Homoserine kinase (thr-4), Neurospora crassa

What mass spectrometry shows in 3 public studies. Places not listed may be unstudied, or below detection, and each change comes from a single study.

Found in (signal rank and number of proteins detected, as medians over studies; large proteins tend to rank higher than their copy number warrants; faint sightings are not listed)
cultured cells  rank 530 of 3200 (2 studies, 420 to 650)
conidia  rank 1400 of 3600 (1 study)
mycelium  rank 1800 of 3600 (1 study)